Title: Annexin (ANXA1) in Salmo salar

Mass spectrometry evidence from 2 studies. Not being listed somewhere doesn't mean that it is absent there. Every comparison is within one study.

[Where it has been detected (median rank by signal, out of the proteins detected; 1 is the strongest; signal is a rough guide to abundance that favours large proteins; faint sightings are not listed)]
  pituitary gland	no. 170 of 9400 (1 study)
  skin mucus	no. 100 of 860 (1 study)
  telencephalon	no. 850 of 9700 (1 study)
  medulla oblongata	no. 1500 of 9100 (1 study)
  optic tectum	no. 1900 of 9400 (1 study)
  cerebellum	no. 2000 of 9300 (1 study)